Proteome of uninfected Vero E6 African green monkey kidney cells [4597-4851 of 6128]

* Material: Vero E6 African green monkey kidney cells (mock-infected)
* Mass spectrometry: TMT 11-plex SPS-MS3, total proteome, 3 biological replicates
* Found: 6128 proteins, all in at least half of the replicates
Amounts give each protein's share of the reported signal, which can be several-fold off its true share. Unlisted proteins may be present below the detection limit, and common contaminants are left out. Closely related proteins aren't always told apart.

CCDC61 (Coiled-coil domain containing 61): 55 ppm; IFT43 (Intraflagellar transport 43): 55 ppm; A0A0D9S0C1 (Ig-like domain-containing protein): 55 ppm; TRMT13 (tRNA methyltransferase 13 homolog): 55 ppm; SELENOS (Selenoprotein S): 55 ppm; ITSN1 (Intersectin 1): 55 ppm; PLEKHF2 (Pleckstrin homology and FYVE domain containing 2): 55 ppm; TXNRD3 (Thioredoxin reductase 3): 55 ppm; FNTB (Protein farnesyltransferase subunit beta): 55 ppm; DDX3X (DEAD-box helicase 3 X-linked): 55 ppm; CTPS2 (CTP synthase): 55 ppm; IFIH1 (Interferon induced with helicase C domain 1): 55 ppm; UBR3 (E3 ubiquitin-protein ligase): 55 ppm; A0A0D9S1U7 (Peptidyl-prolyl cis-trans isomerase D): 55 ppm; SLC30A5 (Solute carrier family 30 member 5): 55 ppm; GOLGA7 (Golgin A7): 55 ppm; MSI1 (Musashi RNA binding protein 1): 55 ppm; CAMSAP3 (Calmodulin regulated spectrin associated protein family member 3): 55 ppm; ALKBH5 (AlkB homolog 5, RNA demethylase): 55 ppm; WDR47 (WD repeat domain 47): 55 ppm; MAPK14 (Mitogen-activated protein kinase): 55 ppm; ZFP91 (E3 ubiquitin-protein ligase ZFP91): 55 ppm; SNX29 (Sorting nexin 29): 54 ppm; EMC1 (ER membrane protein complex subunit 1): 54 ppm; NIPSNAP3A (Nipsnap homolog 3A): 54 ppm; SCO2 (SCO cytochrome c oxidase assembly protein 2): 54 ppm.
CREG1 (Cellular repressor of E1A stimulated genes 1): 54 ppm; CSNK1G1 (Casein kinase 1 gamma 1): 54 ppm; TTC7B (Tetratricopeptide repeat domain 7B): 54 ppm; A0A0D9RFY6 (Josephin domain-containing protein): 54 ppm; UBXN1 (UBX domain protein 1): 54 ppm; EBAG9 (Receptor-binding cancer antigen expressed on SiSo cells): 54 ppm; UACA (Uveal autoantigen with coiled-coil domains and ankyrin repeats): 54 ppm; HGH1 (HGH1 homolog): 54 ppm; EIF4H (Eukaryotic translation initiation factor 4H): 54 ppm; BRAP (BRCA1 associated protein): 54 ppm; TMEM167B (Protein kish): 54 ppm; GRK6 (G protein-coupled receptor kinase): 54 ppm; TLR3 (Toll like receptor 3): 54 ppm; GNL3L (G protein nucleolar 3 like): 54 ppm; USP36 (Ubiquitin specific peptidase 36): 54 ppm; CDK2AP1 (Cyclin-dependent kinase 2-associated protein): 54 ppm; ANAPC5 (Anaphase promoting complex subunit 5): 54 ppm; ARRB1 (Arrestin beta 1): 54 ppm; MTMR9 (Myotubularin related protein 9): 53 ppm; KIF5A (Kinesin-like protein): 53 ppm; ECT2 (Epithelial cell transforming 2): 53 ppm; GIGYF1 (GRB10 interacting GYF protein 1): 53 ppm; A0A0D9R8M9 (Nudix hydrolase domain-containing protein): 53 ppm; OPA3 (Outer mitochondrial membrane lipid metabolism regulator OPA3): 53 ppm; NEU1 (Neuraminidase 1): 53 ppm; CHD8 (Chromodomain-helicase-DNA-binding protein 8): 53 ppm.
ZNF512 (Zinc finger protein 512): 53 ppm; A0A0D9RDV2 (VPS9 domain-containing protein): 53 ppm; TPMT (Thiopurine S-methyltransferase): 53 ppm; GPBP1 (GC-rich promoter binding protein 1): 53 ppm; DDX10 (DEAD-box helicase 10): 53 ppm; UHRF1BP1L (UHRF1 binding protein 1 like): 53 ppm; BIN3 (Bridging integrator 3): 53 ppm; TSPYL1 (TSPY like 1): 53 ppm; CHCHD5 (Coiled-coil-helix-coiled-coil-helix domain containing 5): 53 ppm; TST (Sulfurtransferase): 53 ppm; HIST1H1A (Histone cluster 1 H1 family member a): 53 ppm; RBM7 (RRM domain-containing protein): 53 ppm; EXOSC8 (Exosome component 8): 53 ppm; ABCB6 (ATP binding cassette subfamily B member 6 (Langereis blood group)): 53 ppm; SMG5 (SMG5 nonsense mediated mRNA decay factor): 53 ppm; GNAQ (G protein subunit alpha q): 53 ppm; PPP2R2C (Serine/threonine-protein phosphatase 2A 55 kDa regulatory subunit B): 53 ppm; ARMCX1 (Armadillo repeat containing X-linked 1): 53 ppm; A0A0D9S1W9 (SH3 domain-containing protein): 53 ppm; NADH5 (NADH-ubiquinone oxidoreductase chain 5): 53 ppm; R3HCC1L (R3H domain and coiled-coil containing 1 like): 53 ppm; LCP1 (Lymphocyte cytosolic protein 1): 53 ppm; POLR2M (RNA polymerase II subunit M): 53 ppm; INPP1 (Inositol polyphosphate-1-phosphatase): 53 ppm; SF3B4 (Splicing factor 3b subunit 4): 52 ppm; GNPNAT1 (Glucosamine 6-phosphate N-acetyltransferase): 52 ppm.
SPAST (Spastin): 52 ppm; PPP3CA (Serine/threonine-protein phosphatase): 52 ppm; KCNAB2 (Potassium voltage-gated channel subfamily A regulatory beta subunit 2): 52 ppm; CLDND1 (Claudin domain containing 1): 52 ppm; MRPL54 (Mitochondrial ribosomal protein L54): 52 ppm; MAFF (MAF bZIP transcription factor F): 52 ppm; HPS3 (Hermansky-Pudlak syndrome 3 protein homolog): 52 ppm; EML3 (EMAP like 3): 52 ppm; VPS72 (Vacuolar protein sorting 72 homolog): 52 ppm; NCBP3 (Nuclear cap binding subunit 3): 52 ppm; EMC10 (ER membrane protein complex subunit 10): 52 ppm; TBK1 (TANK binding kinase 1): 52 ppm; ZNF687 (Zinc finger protein 687): 52 ppm; WDR59 (WD repeat domain 59): 52 ppm; APOBEC3F (Apolipoprotein B mRNA editing enzyme catalytic subunit 3F): 52 ppm; LSM1 (U6 snRNA-associated Sm-like protein LSm1): 52 ppm; PIGT (Phosphatidylinositol glycan anchor biosynthesis class T): 52 ppm; POLR2C (RNA polymerase II subunit C): 52 ppm; A0A0D9S1L1 (Ig-like domain-containing protein): 52 ppm; PRKD2 (Serine/threonine-protein kinase): 52 ppm; ECE1 (Endothelin converting enzyme 1): 52 ppm; PLEKHO2 (PH domain-containing protein): 52 ppm; TRAM1 (Translocating chain-associated membrane protein): 52 ppm; AJUBA (Ajuba LIM protein): 52 ppm; ZNF24 (Zinc finger protein 24): 52 ppm; HMGCLL1 (3-hydroxymethyl-3-methylglutaryl-CoA lyase like 1): 52 ppm.
SPPL2A (Signal peptide peptidase like 2A): 52 ppm; LRIF1 (Ligand dependent nuclear receptor interacting factor 1): 52 ppm; AP4E1 (AP-4 complex subunit epsilon): 52 ppm; ANKS1A (Ankyrin repeat and sterile alpha motif domain containing 1A): 52 ppm; AASS (Aminoadipate-semialdehyde synthase): 52 ppm; TRIM11 (Tripartite motif containing 11): 51 ppm; GABPA (GA binding protein transcription factor subunit alpha): 51 ppm; DDX58 (DExD/H-box helicase 58): 51 ppm; ARFGEF2 (ADP ribosylation factor guanine nucleotide exchange factor 2): 51 ppm; DTD1 (D-aminoacyl-tRNA deacylase): 51 ppm; RCHY1 (Ring finger and CHY zinc finger domain containing 1): 51 ppm; A0A0D9SB62 (40S ribosomal protein S25): 51 ppm; HMCES (Abasic site processing protein HMCES): 51 ppm; SCAF11 (SR-related CTD associated factor 11): 51 ppm; CBL (Cbl proto-oncogene): 51 ppm; PRPF18 (Pre-mRNA processing factor 18): 51 ppm; A0A0D9S1B2 (RING-type E3 ubiquitin transferase BRCA1): 51 ppm; ERO1B (Endoplasmic reticulum oxidoreductase 1 beta): 51 ppm; ZYG11B (Zyg-11 family member B, cell cycle regulator): 51 ppm; NCAPH (Condensin complex subunit 2): 51 ppm; BORCS5 (BLOC-1 related complex subunit 5): 51 ppm; CLMN (Calmin): 51 ppm; PTPN9 (Protein tyrosine phosphatase non-receptor type 9): 51 ppm; PPP3CC (Protein phosphatase 3 catalytic subunit gamma): 51 ppm; COPZ1 (Coatomer subunit zeta): 51 ppm; CYP27A1 (Cytochrome P450 family 27 subfamily A member 1): 51 ppm.
DHX35 (DEAH-box helicase 35): 51 ppm; A0A0D9R6W4 (Ig-like domain-containing protein): 51 ppm; PROSER2 (Proline and serine rich 2): 51 ppm; ORC4 (Origin recognition complex subunit 4): 51 ppm; TSPAN6 (Tetraspanin): 51 ppm; CLIP4 (CAP-Gly domain containing linker protein family member 4): 51 ppm; P4HTM (Prolyl 4-hydroxylase, transmembrane): 51 ppm; DDX59 (DEAD-box helicase 59): 51 ppm; PPP3CB (Serine/threonine-protein phosphatase): 51 ppm; ARFGEF3 (ARFGEF family member 3): 51 ppm; A0A0D9SBS4 (Small ribosomal subunit protein mS40): 51 ppm; MED1 (Mediator of RNA polymerase II transcription subunit 1): 51 ppm; CIZ1 (CDKN1A interacting zinc finger protein 1): 50 ppm; BROX (BRO1 domain and CAAX motif containing): 50 ppm; SCAI (Protein SCAI): 50 ppm; KDM5D (Lysine demethylase 5D): 50 ppm; ZNF655 (Zinc finger protein 655): 50 ppm; SUPT20H (SPT20 homolog, SAGA complex component): 50 ppm; GINS2 (DNA replication complex GINS protein PSF2): 50 ppm; RAB9B (RAB9B, member RAS oncogene family): 50 ppm; MPZL1 (Myelin protein zero like 1): 50 ppm; EIF2AK3 (Eukaryotic translation initiation factor 2 alpha kinase 3): 50 ppm; UBL7 (Ubiquitin like 7): 50 ppm; ANAPC10 (Anaphase-promoting complex subunit 10): 50 ppm; NFX1 (Nuclear transcription factor, X-box binding 1): 50 ppm; WDFY3 (WD repeat and FYVE domain containing 3): 50 ppm.
MIPEP (Mitochondrial intermediate peptidase): 50 ppm; CACUL1 (CDK2 associated cullin domain 1): 50 ppm; C10orf88 (Chromosome 10 open reading frame 88): 50 ppm; TOR3A (Torsin family 3 member A): 50 ppm; ZFP62 (ZFP62 zinc finger protein): 50 ppm; ANO6 (Anoctamin): 50 ppm; LARP1B (La ribonucleoprotein domain family member 1B): 50 ppm; IQSEC1 (IQ motif and Sec7 domain 1): 50 ppm; TSEN54 (tRNA splicing endonuclease subunit 54): 50 ppm; ANGEL2 (Angel homolog 2): 50 ppm; A0A0D9RN97 (Aldo_ket_red domain-containing protein): 50 ppm; CCDC88C (Coiled-coil domain containing 88C): 50 ppm; BUB1 (BUB1 mitotic checkpoint serine/threonine kinase): 50 ppm; PANK4 (4'-phosphopantetheine phosphatase): 50 ppm; TPP1 (Tripeptidyl peptidase 1): 50 ppm; TRAPPC13 (Trafficking protein particle complex 13): 50 ppm; PRPF39 (Pre-mRNA processing factor 39): 50 ppm; VPS39 (VPS39 subunit of HOPS complex): 50 ppm; ATP2C1 (Calcium-transporting ATPase): 50 ppm; TAF8 (TATA-box binding protein associated factor 8): 50 ppm; SRCAP (Snf2 related CREBBP activator protein): 50 ppm; PDP1 (Pyruvate dehyrogenase phosphatase catalytic subunit 1): 50 ppm; AUP1 (AUP1 lipid droplet regulating VLDL assembly factor): 50 ppm; APC (APC regulator of WNT signaling pathway): 50 ppm; A0A0D9RCD1 (Nudix hydrolase domain-containing protein): 49 ppm; DCUN1D4 (DCN1-like protein): 49 ppm.
COQ7 (5-demethoxyubiquinone hydroxylase, mitochondrial): 49 ppm; OSGEPL1 (Probable tRNA N6-adenosine threonylcarbamoyltransferase, mitochondrial): 49 ppm; SYK (Tyrosine-protein kinase): 49 ppm; RPAIN (RPA interacting protein): 49 ppm; MEGF9 (Multiple EGF like domains 9): 49 ppm; NOL8 (Nucleolar protein 8): 49 ppm; CRLF1 (Cytokine receptor like factor 1): 49 ppm; IL6ST (Interleukin 6 signal transducer): 49 ppm; COPS7A (COP9 signalosome subunit 7A): 49 ppm; ZBTB21 (Zinc finger and BTB domain containing 21): 49 ppm; WDR55 (WD repeat-containing protein 55): 49 ppm; CALCOCO1 (Calcium binding and coiled-coil domain 1): 49 ppm; ZCCHC17 (Zinc finger CCHC-type containing 17): 49 ppm; ANKZF1 (Ankyrin repeat and zinc finger peptidyl tRNA hydrolase 1): 49 ppm; ATR (ATR serine/threonine kinase): 49 ppm; KANK1 (KN motif and ankyrin repeat domains 1): 49 ppm; SLC25A17 (Solute carrier family 25 member 17): 49 ppm; ALG13 (ALG13 UDP-N-acetylglucosaminyltransferase subunit): 49 ppm; SAP30L (SAP30 like): 49 ppm; COQ8A (Coenzyme Q8A): 49 ppm; DENND11 (DENN domain containing 11): 49 ppm; COQ3 (Coenzyme Q3, methyltransferase): 49 ppm; A0A0D9SB20 (Translocon-associated protein subunit gamma): 49 ppm; GPN1 (GPN-loop GTPase): 49 ppm; PLEKHH2 (Pleckstrin homology, MyTH4 and FERM domain containing H2): 49 ppm; SUFU (Suppressor of fused homolog): 49 ppm.
ZNF787 (Zinc finger protein 787): 49 ppm; PSMG2 (Proteasome assembly chaperone 2): 49 ppm; NECTIN2 (Nectin cell adhesion molecule 2): 49 ppm; SLAIN2 (SLAIN motif family member 2): 49 ppm; A0A0D9QVJ1 (Uncharacterized protein): 49 ppm; NDUFA13 (NADH:ubiquinone oxidoreductase subunit A13): 49 ppm; OVCA2 (OVCA2 serine hydrolase domain containing): 49 ppm; MRPS21 (Mitochondrial ribosomal protein S21): 49 ppm; OTUB2 (OTU deubiquitinase, ubiquitin aldehyde binding 2): 49 ppm; CWF19L2 (CWF19 like cell cycle control factor 2): 48 ppm; A0A0D9RBL4 (MFS domain-containing protein): 48 ppm; BLOC1S6 (Biogenesis of lysosome-related organelles complex 1 subunit 6): 48 ppm; SURF4 (Surfeit 4): 48 ppm; RPP25L (Ribonuclease P/MRP subunit p25 like): 48 ppm; SRGAP1 (SLIT-ROBO Rho GTPase activating protein 1): 48 ppm; EXOC6B (Exocyst complex component): 48 ppm; TRUB2 (TruB pseudouridine synthase family member 2): 48 ppm; CUTA (CutA divalent cation tolerance homolog): 48 ppm; STON1 (Stonin-1): 48 ppm; PLGRKT (Plasminogen receptor with a C-terminal lysine): 48 ppm; A0A0D9RNI2 (Ig-like domain-containing protein): 48 ppm; PATL1 (PAT1 homolog 1, processing body mRNA decay factor): 48 ppm; OSBPL10 (Oxysterol-binding protein): 48 ppm; KLHDC4 (Kelch domain containing 4): 48 ppm; NDE1 (NudE neurodevelopment protein 1): 48 ppm; YIPF6 (Protein YIPF): 48 ppm.
SSH3 (Slingshot protein phosphatase 3): 48 ppm; NADK (NAD kinase): 48 ppm; SCAMP1 (Secretory carrier-associated membrane protein): 48 ppm; PDE1C (Phosphodiesterase): 48 ppm; MEA1 (Male-enhanced antigen 1): 48 ppm; KANSL3 (KAT8 regulatory NSL complex subunit 3): 48 ppm; ZEB1 (Zinc finger E-box binding homeobox 1): 48 ppm; SRA1 (Steroid receptor RNA activator 1): 48 ppm; GKAP1 (G kinase anchoring protein 1): 48 ppm; NMNAT3 (Nicotinamide-nucleotide adenylyltransferase): 48 ppm; SMPD4 (Sphingomyelin phosphodiesterase 4): 48 ppm; PRSS23 (Serine protease 23): 48 ppm; TDRD3 (Tudor domain containing 3): 48 ppm; ZNF800 (Zinc finger protein 800): 48 ppm; TUBGCP5 (Gamma-tubulin complex component): 47 ppm; CHKB (Choline kinase beta): 47 ppm; PLXNA1 (Plexin A1): 47 ppm; AAMDC (Adipogenesis associated Mth938 domain containing): 47 ppm; IRAK1 (Interleukin 1 receptor associated kinase 1): 47 ppm; A0A0D9SAI8 (RAN binding protein 10): 47 ppm; NCKIPSD (NCK interacting protein with SH3 domain): 47 ppm.